Title: Homo sapiens NAP1L3 – Nucleosome assembly protein 1-like 3 [Q99457]

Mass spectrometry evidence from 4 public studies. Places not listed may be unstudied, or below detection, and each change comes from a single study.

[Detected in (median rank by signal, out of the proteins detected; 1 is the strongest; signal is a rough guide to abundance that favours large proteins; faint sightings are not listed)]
NCI-H2030 cells  no. 3300 of 7900 (1 study)
IMR-90 cells  no. 5700 of 8800 (1 study)

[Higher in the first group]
human induced pluripotent stem cells 201B7 vs human dermal fibroblasts HDF1388 in culture; iPSC 201B7 vs parental dermal fibroblasts: quantified only in iPSC (n=3)

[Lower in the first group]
H9 human embryonic stem cells differentiating into induced neurons by NGN2 induction; day 1 vs day 0 of neuronal differentiation: 1.6x (n=2)
H9 human embryonic stem cells differentiating into induced neurons by NGN2 induction; day 2 vs day 0 of neuronal differentiation: 2x (n=2)
H9 human embryonic stem cells differentiating into induced neurons by NGN2 induction; day 4 vs day 0 of neuronal differentiation: 2.2x (n=2)
H9 human embryonic stem cells differentiating into induced neurons by NGN2 induction; day 6 vs day 0 of neuronal differentiation: 2.4x (n=2); this study has 3 more such comparisons